**carbonyl reductase (NADPH) (CBR3) in Gallus gallus**

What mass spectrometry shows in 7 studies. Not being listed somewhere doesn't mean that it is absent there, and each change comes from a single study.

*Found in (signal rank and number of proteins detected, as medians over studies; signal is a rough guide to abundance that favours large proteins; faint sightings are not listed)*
brain [#620 of 6300 (1 study)]
liver [#580 of 5300 (1 study)]
bursa of Fabricius (Gallus gallus with Reticuloendotheliosis virus) [#620 of 5600 (1 study)]
chondrogenic micromass culture [#770 of 5900 (1 study)]
midbrain [#1100 of 5800 (1 study)]
DT40 cells [#1100 of 4100 (1 study)]

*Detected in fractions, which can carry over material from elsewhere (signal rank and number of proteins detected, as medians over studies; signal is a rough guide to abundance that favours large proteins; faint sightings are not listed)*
DT40 cells, chromatin [#840 of 4200 (1 study)]

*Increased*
day 15 vs day 1 of chondrogenic culture [chondrogenic micromass cultures from chicken embryonic limb bud chondroprogenitor cells]: 2.1× (n=3)
day 6 vs day 1 of chondrogenic culture [chondrogenic micromass cultures from chicken embryonic limb bud chondroprogenitor cells]: 1.5× (n=3)

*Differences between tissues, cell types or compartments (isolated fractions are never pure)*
migrasomes (collagen) vs cell body [Gallus gallus embryo cells]: 1.5× lower (n=3)
migrasomes (trypsin) vs cell body [Gallus gallus embryo cells]: 1.7× lower (n=2)